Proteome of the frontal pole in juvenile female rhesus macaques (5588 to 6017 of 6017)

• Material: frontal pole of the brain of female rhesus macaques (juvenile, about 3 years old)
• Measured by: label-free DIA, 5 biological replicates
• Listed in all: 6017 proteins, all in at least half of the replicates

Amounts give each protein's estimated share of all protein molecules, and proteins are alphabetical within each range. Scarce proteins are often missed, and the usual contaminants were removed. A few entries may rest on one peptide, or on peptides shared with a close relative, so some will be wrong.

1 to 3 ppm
A0A0H4LJI9 (Immunglobulin light chain variable region); A0A1D5Q0S3 (Uncharacterized protein); A0A1D5Q0X5; A0A1D5Q105; A0A1D5Q1G1; A0A1D5Q1R7; A0A1D5Q2Y2; A0A1D5Q316; A0A1D5Q386; A0A1D5Q566; A0A1D5Q6B5; A0A1D5Q875; A0A1D5Q8S1; A0A1D5Q9K2; A0A1D5QAG0; A0A1D5QAN2; A0A1D5QCH9; A0A1D5QCR4.
A0A1D5QCZ5; A0A1D5QFG2; A0A1D5QFK2; A0A1D5QG41; A0A1D5QGM4; A0A1D5QH19; A0A1D5QII0; A0A1D5QJ94; A0A1D5QJY8; A0A1D5QKR4; A0A1D5QLZ6; A0A1D5QPL0; A0A1D5QQA2; A0A1D5QR49 (Cap binding complex dependent translation initiation factor); A0A1D5QRF5; A0A1D5QRP7; A0A1D5QUA2; A0A1D5QVQ6.
A0A1D5QZM6; A0A1D5R169; A0A1D5R2D6; A0A1D5R416; A0A1D5R6Z4; A0A1D5R7C9; A0A1D5R861; A0A1D5RCD0; A0A1D5RGR6; A0A1D5RJP1; A0A1D5RKC9; ABCA5 (Cholesterol transporter ABCA5); ABCC8 (ATP-binding cassette sub-family C member 8); ACAP3 (Arf-GAP with coiled-coil, ANK repeat and PH domain-containing protein); ADCY3 (Adenylate cyclase type 3); AFAP1L2 (Actin filament-associated protein 1-like 2); AFTPH (Aftiphilin); AKT1S1 (AKT1 substrate 1).
ALG13 (UDP-N-acetylglucosamine transferase subunit ALG13); ALG2 (Alpha-1,3/1,6-mannosyltransferase ALG2); ANAPC7 (Anaphase-promoting complex subunit 7); APOC2 (Apolipoprotein C-II); ARG2 (Arginase); ARHGEF10 (Rho guanine nucleotide exchange factor 10); ARIH2 (RBR-type E3 ubiquitin transferase); ARRDC1 (Arrestin domain-containing protein 1); AS3MT (Arsenite methyltransferase); ASB1 (Ankyrin repeat and SOCS box containing 1); BTAF1 (B-TFIID TATA-box binding protein associated factor 1); C13H2orf49 (Ashwin); C1QL2 (Adiponectin I); C2 (Complement C2); C4H6orf47 (Protein G4); C7 (Complement component C7); CA8 (Carbonic anhydrase); CACNA1I (Voltage-dependent T-type calcium channel subunit alpha).
CAMK1G (Calcium/calmodulin-dependent protein kinase type 1G); CAMK2N2 (Calcium/calmodulin-dependent protein kinase II inhibitor 2); CCDC85B (Coiled-coil domain containing 85B); CDC23 (Cyclosome subunit 8); CDH12 (Cadherin-12); CDKN2AIP (CDKN2A interacting protein); CFH-L (Complement factor H-like protein); CGREF1 (Cell growth regulator with EF-hand domain 1); CHD2 (Chromodomain helicase DNA binding protein 2); CNN1 (Calponin); CNPY4 (Canopy FGF signaling regulator 4); COLEC12 (Collectin-12); CPSF2 (Cleavage and polyadenylation specificity factor subunit 2); CSNK1G1 (non-specific serine/threonine protein kinase); CSPG4 (Chondroitin sulfate proteoglycan 4); CTTNBP2NL (CTTNBP2 N-terminal like); CUEDC1 (CUE domain containing 1); CWF19L1 (CWF19-like protein 1).
CYB5R2 (NADH-cytochrome b5 reductase); DCK (Deoxycytidine kinase); DDX18 (ATP-dependent RNA helicase); DDX39A (RNA helicase); DDX41 (Probable ATP-dependent RNA helicase DDX41); DEGS1 (Sphingolipid delta(4)-desaturase DES1); DEPDC5 (GATOR1 complex protein DEPDC5); DES (Desmin); DFFA (DNA fragmentation factor subunit alpha); DHRS13 (Dehydrogenase/reductase SDR family member 13); DHX57 (Putative ATP-dependent RNA helicase DHX57); DNM1 (dynamin GTPase); DOCK10 (Dedicator of cytokinesis 10); DOP1A (DOP1 leucine zipper like protein A); DPH1 (2-(3-amino-3-carboxypropyl)histidine synthase subunit 1); EGK_00105 (45 kDa calcium-binding protein); EGK_01337 (Integrator complex subunit 3); EGK_01630 (Transport and Golgi organization protein 1 homolog).
EGK_02527 (XK-related protein); EGK_03470 (Complex 1 LYR protein domain-containing protein); EGK_03476 (Inositol 1,4,5-trisphosphate receptor); EGK_03745 (ITPR-interacting domain-containing protein); EGK_03921 (Rab-3A-interacting protein); EGK_05038 (Cleavage and polyadenylation specificity factor subunit 3); EGK_05604 (Large ribosomal subunit protein uL30m); EGK_05722 (DNA annealing helicase and endonuclease ZRANB3); EGK_05987 (U4/U6.U5 tri-snRNP-associated 110 kDa protein); EGK_07164 (Protein PAXX); EGK_08879 (Platelet endothelial cell adhesion molecule); EGK_09066 (N-sulfoglucosamine sulfohydrolase); EGK_12296 (Methyltransferase-like 26); EGK_14929 (Cullin-9); EGK_15039 (Dystonin); EGK_16061 (Bardet-Biedl syndrome 7 protein homolog); EGK_16371 (OTU deubiquitinase with linear linkage specificity); EGK_17933 (Tetratricopeptide repeat protein 5).
EGK_19168 (Sperm-associated antigen 1); EGK_19911 (Retinol-binding protein 4); EIF1B (Eukaryotic Translation initiation factor 1B); EIF2D (Eukaryotic translation initiation factor 2D); EVI5 (Ecotropic viral integration site 5); F6Q8F4; F6QYY5; F6RJP2; F6TZ32; F6VDM0; F6X366; F6Y5F5; F6YNT9; F6Z4W6; F7AS16; F7BXC4; F7C864; F7CSD2.
F7D8B2; F7GBI0; F7GU34; F7GVP1; F7H3Z3; F7HEB0; F7HPK4; FAM19A5 (Protein FAM19A5 isoform 1); FAM221A (Protein FAM221A); FBLN1 (Fibulin-1); FERMT3 (FERM domain containing kindlin 3); FOXO3 (Forkhead box O3); FRMD8 (FERM domain-containing protein 8); FRS3 (Fibroblast growth factor receptor substrate 3); FRYL (FRY like transcription coactivator); G7NJH9; GADD45GIP1 (Large ribosomal subunit protein mL64); GCC2 (GRIP and coiled-coil domain containing 2).
GDPD2 (Glycerophosphodiester phosphodiesterase domain containing 2); GFRA1 (GDNF family receptor alpha-1); GGT5 (Glutathione hydrolase 5 proenzyme); GLCCI1 (Glucocorticoid induced 1); GPN1 (GPN-loop GTPase); GTF2F1 (Transcription initiation factor IIF subunit alpha); H9H423; I0FSC4; IGHMBP2 (DNA-binding protein SMUBP-2); IKBKG (NF-kappa-B essential modulator); INPP4B (phosphatidylinositol-3,4-bisphosphate 4-phosphatase); INPP5D (phosphatidylinositol-3,4,5-trisphosphate 5-phosphatase); INPP5E (Phosphatidylinositol polyphosphate 5-phosphatase type IV); INTS1 (Integrator complex subunit 1); IRF2BP1 (Interferon regulatory factor 2-binding protein 1); IRS1 (Insulin receptor substrate 1); ITGA3 (Integrin subunit alpha 3); ITGAM (Integrin subunit alpha M).
JPH3 (Junctophilin); KCNAB1 (Voltage-gated potassium channel subunit beta-1); KCNJ9 (G protein-activated inward rectifier potassium channel 3); KCNQ3 (Potassium voltage-gated channel subfamily KQT member 3 isoform 1); KIAA0319L (KIAA0319 like); KLHL11 (Kelch-like protein 11); KLHL3 (Kelch-like protein 3); KNG1 (Kininogen 1); LGI4 (Leucine-rich repeat LGI family member 4); LIPT2 (Octanoyl-[acyl-carrier-protein]:protein N-octanoyltransferase LIPT2, mitochondrial); LOC100428939 (Myosin-7); LOC713553 (RNA binding motif protein 4B); LOC714190 (Ig-like domain-containing protein); LRP11 (Low-density lipoprotein receptor-related protein 11); LYST (Lysosomal-trafficking regulator); MAGED1 (MAGE family member D1); MANBA (Beta-mannosidase); MAP4K2 (Mitogen-activated protein kinase kinase kinase kinase).
MAP4K5 (Mitogen-activated protein kinase kinase kinase kinase); MAPK8IP1 (Mitogen-activated protein kinase 8 interacting protein 1); MCFD2 (Multiple coagulation factor deficiency 2, ER cargo receptor complex subunit); MED1 (Mediator of RNA polymerase II transcription subunit 1); MRPL33 (Large ribosomal subunit protein bL33m); MRPL36 (Ribosomal protein); MRPL42 (Large ribosomal subunit protein mL42); MRPS21 (28S ribosomal protein S21, mitochondrial); MSMO1 (C-4 methylsterol oxidase isoform 1); MT1E (Metallothionein); MTG2 (Mitochondrial ribosome-associated GTPase 2); MTHFR (Methylenetetrahydrofolate reductase); NADSYN1 (Glutamine-dependent NAD(+) synthetase); NAGA (Alpha-galactosidase); NAPRT (Nicotinate phosphoribosyltransferase); NCAPD2 (Condensin complex subunit 1); NEU4 (Sialidase-4); NEURL (Neuralized-like protein 1A).
NFIC (Nuclear factor 1); NMD3 (60S ribosomal export protein NMD3); NOP10 (H/ACA ribonucleoprotein complex subunit 3); NRP2 (Neuropilin); NUB1 (NEDD8 ultimate buster 1); NUP160 (Nucleoporin 160); NUP188 (Nucleoporin NUP188); NXT2 (NTF2-related export protein 2 isoform 1); OTUD7B (OTU domain-containing protein 7B); PABPC1L2A (Poly(A) binding protein cytoplasmic 1 like 2A); PALD1 (Paladin); PANX2 (Pannexin); PDS5B (PDS5 cohesin associated factor B); PDZD2 (PDZ domain-containing protein 2); PELP1 (Proline, glutamate and leucine rich protein 1); PES1 (Pescadillo homolog); PHAX (Phosphorylated adapter RNA export protein); PIGY (Protein preY, mitochondrial).
PITPNB (Phosphatidylinositol transfer protein beta isoform); PLA2G4B (Phospholipase A2); PLPP1 (Phospholipid phosphatase 1); PNMA6F (PNMA family member 6F); POGZ (Pogo transposable element with ZNF domain); POLR2C (DNA-directed RNA polymerase II subunit RPB3); POLR2H (DNA-directed RNA polymerases I, II, and III subunit RPABC3); POM121C (POM121 transmembrane nucleoporin C); PPP1R13B (Protein phosphatase 1 regulatory subunit 13B); PPP1R3E (Protein phosphatase 1 regulatory subunit 3E); PRKAB1 (5'-AMP-activated protein kinase subunit beta-1); PRRC2B (Protein PRRC2B); PXN (Paxillin); QRICH1 (Glutamine rich 1); QTRT2 (Queuine tRNA-ribosyltransferase accessory subunit 2); RABEP2 (Rab GTPase-binding effector protein 2); RAPGEF3 (Rap guanine nucleotide exchange factor 3); RAPGEF5 (Rap guanine nucleotide exchange factor 5).
RAPGEFL1 (Rap guanine nucleotide exchange factor-like 1); RCOR3 (REST corepressor 3); RHCG (Ammonium transporter Rh type C); RHOBTB3 (Rho-related BTB domain-containing protein 3); RHOF (Ras homolog family member F, filopodia associated); RHPN2 (Rhophilin-2); RNF146 (E3 ubiquitin-protein ligase); RNF20 (E3 ubiquitin protein ligase); RTL10 (G protein subunit beta 1 like); RUNDC1 (RUN domain-containing protein 1); RWDD3 (RWD domain containing 3); SAFB2 (Scaffold attachment factor B2); SAMD14 (Sterile alpha motif domain containing 14); SAP30BP (SAP30 binding protein); SCGN (Secretagogin); SDF2 (Stromal cell-derived factor 2); SIDT1 (SID1 transmembrane family member 1); SIN3B (Paired amphipathic helix protein Sin3b).
SIPA1L2 (Signal induced proliferation associated 1 like 2); SIPA1L3 (Signal induced proliferation associated 1 like 3); SLC33A1 (Acetyl-coenzyme A transporter 1); SLC35B1 (Solute carrier family 35 member B1); SLC35E1 (Solute carrier family 35 member E1); SLC5A6 (Sodium-dependent multivitamin transporter); SMAD4 (Mothers against decapentaplegic homolog); SMCHD1 (Structural maintenance of chromosomes flexible hinge domain-containing protein 1); SMOC1 (SPARC related modular calcium binding 1); SMUG1 (Single-strand selective monofunctional uracil DNA glycosylase); SNX16 (Sorting nexin-16); SOS1 (Son of sevenless homolog 1); SOWAHC (Sosondowah ankyrin repeat domain family member C); SPTLC2 (serine C-palmitoyltransferase); SRCAP (Snf2 related CREBBP activator protein); SSTR2 (Somatostatin receptor type 2); SSU72 (RNA polymerase II subunit A C-terminal domain phosphatase SSU72); SSX2IP (Afadin-and alpha-actinin-binding protein isoform 1).
ST8SIA3 (ST8 alpha-N-acetyl-neuraminide alpha-2,8-sialyltransferase 3); STAC2 (SH3 and cysteine-rich domain-containing protein 2); STAMBPL1 (AMSH-like protease); STARD5 (StAR related lipid transfer domain containing 5); STMN4 (Stathmin-4); STRIP2 (Striatin interacting protein 2); TAF9B (TATA-box binding protein associated factor 9b); TAX1BP1 (Tax1 binding protein 1); TBC1D1 (TBC1 domain family member 1); TCF4 (Transcription factor 4); TFIP11 (Tuftelin-interacting protein 11); THEMIS (Thymocyte selection associated); THOC3 (THO complex subunit 3); TIMP2 (Metalloproteinase inhibitor 2); TMED1 (Transmembrane p24 trafficking protein 1); TMEM132D (Transmembrane protein 132D); TMEM181 (Transmembrane protein 181); TMEM184C (Transmembrane protein 184C).
TMEM201 (Transmembrane protein 201); TMTC3 (Protein O-mannosyl-transferase TMTC3); TRAF6 (TNF receptor-associated factor 6); TRIM25 (E3 ubiquitin/ISG15 ligase TRIM25); TRMT5 (tRNA (guanine(37)-N1)-methyltransferase); TRRAP (Transformation/transcription domain associated protein); TTBK1 (non-specific serine/threonine protein kinase); TTC39B (Tetratricopeptide repeat protein 39B); TTLL6 (Tubulin tyrosine ligase like 6); TXNL4B (Thioredoxin-like protein); TYW5 (tRNA wybutosine-synthesizing protein 5); UBE2L6 (E2 ubiquitin-conjugating enzyme); UBR7 (Putative E3 ubiquitin-protein ligase UBR7); UMAD1 (UBAP1-MVB12-associated (UMA) domain containing 1); USP19 (Ubiquitin carboxyl-terminal hydrolase 19); UTP18 (U3 small nucleolar RNA-associated protein 18 homolog); UXT (Protein UXT); VAV2 (Guanine nucleotide exchange factor VAV2).
VPS9D1 (VPS9 domain containing 1); WDR33 (pre-mRNA 3' end processing protein WDR33); XAB2 (Pre-mRNA-splicing factor SYF1); XPO5 (Exportin-5); XPR1 (Solute carrier family 53 member 1); XRN1 (5'-3' exoribonuclease 1); YTHDC1 (YTH domain-containing family protein); ZC3H14 (Zinc finger CCCH domain-containing protein 14); ZC3HAV1 (Zinc finger CCCH-type containing, antiviral 1); ZFAND1 (Zinc finger AN1-type containing 1); ZFYVE27 (Protrudin); ZFYVE28 (Lateral signaling target protein 2 homolog); ZMYND8 (Zinc finger MYND-type containing 8); ZNF638 (Zinc finger protein 638); ZNFX1 (NFX1-type zinc finger-containing protein 1).

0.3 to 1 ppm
A0A1D5Q0W5; A0A1D5Q230; A0A1D5Q3Z4; A0A1D5Q4W9 (RRM domain-containing protein); A0A1D5Q6V5; A0A1D5QAK0; A0A1D5QBU6; A0A1D5QRW6; A0A1D5R8X9; A0A1D5RG09; A0A1D5RIV7; A0A1D5RL85; AHCTF1 (AT-hook containing transcription factor 1).
ANAPC1 (Anaphase-promoting complex subunit 1); ANAPC2 (Anaphase-promoting complex subunit 2); AP5B1 (AP-5 complex subunit beta-1); ARFRP1 (ADP-ribosylation factor-related protein 1); BET1L (BET1-like protein); BYSL (Bystin like); CCDC28A (Coiled-coil domain containing 28A); CFAP20 (Cilia and flagella associated protein 20); CHURC1 (Protein farnesyltransferase subunit beta); CLCN2 (Chloride channel protein 2); CMIP (C-Maf-inducing protein); CNST (Consortin, connexin sorting protein); CPEB4 (Cytoplasmic polyadenylation element binding protein 4).
DDX24 (ATP-dependent RNA helicase); DOLK (dolichol kinase); DYRK1B (dual-specificity kinase); EGK_04320 (Cyclin-dependent kinase 2-associated protein 1); EGK_06959 (Ig-like domain-containing protein); EGK_07995 (Esterase OVCA2); EGK_08438 (Tumor endothelial marker 7); EGK_18630 (Ig-like domain-containing protein); ELP4 (Elongator complex protein 4); ENPP5 (Ectonucleotide pyrophosphatase/phosphodiesterase family member 5); F6Q3E3; F6SR16; F6TVW3.
F7C878; F7F0T6; F7FHX8; FCGRT (IgG receptor FcRn large subunit p51); GAREM1 (GRB2-associated and regulator of MAPK1); INTS6 (Integrator complex subunit 6); IPO13 (Importin-13); JAK1 (Tyrosine-protein kinase); JPT1 (Jupiter microtubule associated homolog 1); KCTD17 (Potassium channel tetramerization domain containing 17); KLHDC4 (Kelch domain-containing protein 4 isoform 1); LRWD1 (Leucine-rich repeat and WD repeat-containing protein 1); MAPK14 (Mitogen-activated protein kinase 14).
MED29 (Mediator of RNA polymerase II transcription subunit 29); MKNK1 (non-specific serine/threonine protein kinase); MMRN2 (Multimerin-2); MOCS3 (Adenylyltransferase and sulfurtransferase MOCS3); MYOF (Myoferlin); OARD1 (ADP-ribose glycohydrolase OARD1); P2RX5 (ATP receptor); PCID2 (PCI domain-containing protein 2); PLA2G15 (Lysosomal phospholipase A and acyltransferase); PRL (Prolactin); PTPRM (protein-tyrosine-phosphatase); RELN (Reelin); RING1 (E3 ubiquitin-protein ligase RING1).
RMDN2 (Regulator of microtubule dynamics protein 2); RNASE4 (Ribonuclease 4); RNF34 (E3 ubiquitin-protein ligase RNF34); S1PR5 (Sphingosine 1-phosphate receptor 5); SH3BP5 (SH3 domain-binding protein 5); SLC25A17 (Peroxisomal membrane protein PMP34); SLC4A1AP (Solute carrier family 4 member 1 adaptor protein); SLFN5 (Schlafen family member 5); STAT2 (Signal transducer and activator of transcription); TBC1D9 (TBC1 domain family member 9); TERF2 (Telomeric repeat-binding factor 2); TEX10 (Testis expressed 10); THAP11 (THAP domain-containing protein 11).
THOC2 (THO complex subunit 2); TNS2 (Tensin-2); TRIM33 (E3 ubiquitin-protein ligase TRIM33); TSPAN15 (Tetraspanin); UGDH (UDP-glucose 6-dehydrogenase); USP54 (ubiquitinyl hydrolase 1); ZC3H7A (Zinc finger CCCH-type containing 7A); ZMYM3 (Zinc finger MYM-type containing 3); ZMYND11 (Zinc finger MYND-type containing 11).

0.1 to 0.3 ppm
AVIL (Advillin); EGK_16780 (Ferritin); F6SE63; IGFBP7 (Insulin-like growth factor-binding protein 7).